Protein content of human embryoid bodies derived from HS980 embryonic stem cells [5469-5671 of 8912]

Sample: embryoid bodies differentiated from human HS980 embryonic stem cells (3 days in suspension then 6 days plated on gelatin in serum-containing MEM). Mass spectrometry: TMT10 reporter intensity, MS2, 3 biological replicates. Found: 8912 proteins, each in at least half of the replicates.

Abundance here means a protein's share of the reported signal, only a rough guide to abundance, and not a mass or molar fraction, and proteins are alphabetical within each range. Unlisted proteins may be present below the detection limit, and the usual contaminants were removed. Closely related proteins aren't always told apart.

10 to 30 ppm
ABCC4 [O15439]; ACOX3 [O15254]; ADISSP [Q9GZN8]; AFF1 [P51825]; AGAP1 [Q9UPQ3]; AGPAT1 [Q99943]; ANKRD35 [Q8N283]; ANTXR1 [Q9H6X2]; ARFGEF3 [Q5TH69]; ARHGAP24 [Q8N264]; ARPP19 [P56211]; ATP7A [Q04656]; AURKB [Q96GD4]; AZGP1 [P25311]; BAG1 [Q99933]; BAP1 [Q92560]; BBS7 [Q8IWZ6]; BBX [Q8WY36]; BEND5 [Q7L4P6]; BLTP1 [Q2LD37]; BOD1 [Q96IK1]; BOLA2 [Q9H3K6].
C11orf68 [Q9H3H3]; C15orf40 [Q8WUR7]; C3orf38 [Q5JPI3]; CA14 [Q9ULX7]; CADPS [Q9ULU8]; CAPN7 [Q9Y6W3]; CARNMT1 [Q8N4J0]; CDC37L1 [Q7L3B6]; CDC7 [O00311]; CENPC [Q03188]; CENPU [Q71F23]; CHDH [Q8NE62]; CHPF2 [Q9P2E5]; CINP [Q9BW66]; CIR1 [Q86X95]; CLASRP [Q8N2M8]; CMTR2 [Q8IYT2]; COA7 [Q96BR5]; COL4A1 [P02462]; COL4A5 [P29400]; COMMD2 [Q86X83]; COX7C [P15954].
CPNE8 [Q86YQ8]; CSNK1G3 [Q9Y6M4]; CUEDC2 [Q9H467]; CYTH2 [Q99418]; DCAKD [Q8WVC6]; DDX59 [Q5T1V6]; DHX40 [Q8IX18]; DKK1 [O94907]; DMAC1 [Q96GE9]; DNAJC25 [Q9H1X3]; DUSP12 [Q9UNI6]; DYNLRB1 [Q9NP97]; EHHADH [Q08426]; ELF1 [P32519]; ENTPD4 [Q9Y227]; EPSTI1 [Q96J88]; ERVK-5/ERVK-8/ERVK-6/… [Q9HDB9]; EYA3 [Q99504]; FAM171A1 [Q5VUB5]; FBXO2 [Q9UK22]; FCF1 [Q9Y324]; FCSK [Q8N0W3].
FERRY3 [Q9NQ89]; FHIP1B [Q8N612]; FIGNL1 [Q6PIW4]; GALC [P54803]; GALK2 [Q01415]; GDAP1 [Q8TB36]; GEMIN2 [O14893]; GEMIN8 [Q9NWZ8]; GFM2 [Q969S9]; GNAO1 [P09471]; GORAB [Q5T7V8]; GPC3 [P51654]; GPX7 [Q96SL4]; GRPEL2 [Q8TAA5]; HAUS2 [Q9NVX0]; HAUS7 [Q99871]; HAX1 [O00165]; HDGFL3 [Q9Y3E1]; IFT140 [Q96RY7]; IGF2 [P01344]; INPP5K [Q9BT40]; ITGB1BP1 [O14713].
KIAA1755 [Q5JYT7]; LAMA4 [Q16363]; LAMTOR3 [Q9UHA4]; LDB1 [Q86U70]; LRCH4 [O75427]; LRP6 [O75581]; LYRM2 [Q9NU23]; MADD [Q8WXG6]; MAPKAP1 [Q9BPZ7]; MBD4 [O95243]; MEX3D [Q86XN8]; MINDY2 [Q8NBR6]; MMP3 [P08254]; MRPL35 [Q9NZE8]; MRPL53 [Q96EL3]; MRPL9 [Q9BYD2]; MRPS33 [Q9Y291]; MSRB2 [Q9Y3D2]; MTF2 [Q9Y483]; MTSS2 [Q765P7]; MVK [Q03426]; NAT1 [P18440].
NAXD [Q8IW45]; NDST1 [P52848]; NDUFB5 [O43674]; NEDD4 [P46934]; NEK6 [Q9HC98]; NEU1 [Q99519]; NEURL4 [Q96JN8]; NFASC [O94856]; NOL7 [Q9UMY1]; NRDE2 [Q9H7Z3]; NYNRIN [Q9P2P1]; PALD1 [Q9ULE6]; PBX2 [P40425]; PHC1 [P78364]; PHYH [O14832]; PIAS1 [O75925]; PIGG [Q5H8A4]; PIK3CB [P42338]; PIK3R1 [P27986]; PLEKHA6 [Q9Y2H5]; PLXND1 [Q9Y4D7]; POLE3 [Q9NRF9].
POLR2I [P36954]; PPP3CB [P16298]; PRC1 [O43663]; PRSS8 [Q16651]; PTAR1 [Q7Z6K3]; RAB24 [Q969Q5]; RAD51 [Q06609]; RALGPS2 [Q86X27]; RECK [O95980]; REEP4 [Q9H6H4]; RIOK3 [O14730]; RLIG1 [Q8N999]; RPS4Y1 [P22090]; RUFY2 [Q8WXA3]; SARAF [Q96BY9]; SCARA3 [Q6AZY7]; SCO1 [O75880]; SDF2L1 [Q9HCN8]; SDK1 [Q7Z5N4]; SELENOO [Q9BVL4]; SERF2 [P84101]; SGSH [P51688].
SIKE1 [Q9BRV8]; SLC15A4 [Q8N697]; SLC5A6 [Q9Y289]; SNIP1 [Q8TAD8]; SOX4 [Q06945]; SP110 [Q9HB58]; SRCAP [Q6ZRS2]; STAG1 [Q8WVM7]; STIM2 [Q9P246]; SUPT4H1 [P63272]; SYN1 [P17600]; TAF6L [Q9Y6J9]; TBC1D22B [Q9NU19]; TBC1D8 [O95759]; TBP/TBPL2 [P20226]; TEFM [Q96QE5]; TLK1 [Q9UKI8]; TMEFF1 [Q8IYR6]; TMX4 [Q9H1E5]; TNFAIP8 [O95379]; TOP3A [Q13472]; TPBG [Q13641].
TRAF4 [Q9BUZ4]; TRIM11 [Q96F44]; TRIM22 [Q8IYM9]; TRIM27 [P14373]; TRIM4 [Q9C037]; TSC22D2 [O75157]; TSPO [P30536]; TTC28 [Q96AY4]; TTYH3 [Q9C0H2]; TUSC3 [Q13454]; TXNRD2 [Q9NNW7]; UBE2L6 [O14933]; UBP1 [Q9NZI7]; UEVLD [Q8IX04]; USP33 [Q8TEY7]; VAMP4 [O75379]; VGLL4 [Q14135]; VPS37C [A5D8V6]; WARS2 [Q9UGM6]; WASHC2C [Q9Y4E1]; XYLB [O75191]; ZFPL1 [O95159].
ZNF423 [Q2M1K9]; ZNF611 [Q8N823]; ZNF625 [Q96I27]; ZNF649 [Q9BS31]; ZNF90 [Q03938].